Title: MGAL_10B005440 – LIM zinc-binding domain-containing protein in Mytilus galloprovincialis [A0A8B6GV25]

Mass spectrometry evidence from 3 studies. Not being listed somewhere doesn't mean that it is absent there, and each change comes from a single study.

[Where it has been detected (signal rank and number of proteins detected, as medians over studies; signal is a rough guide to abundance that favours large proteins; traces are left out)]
gill | no. 120 of 3600 (1 study)
hemocytes | no. 77 of 1100 (1 study)
oocytes | no. 1100 of 2700 (1 study)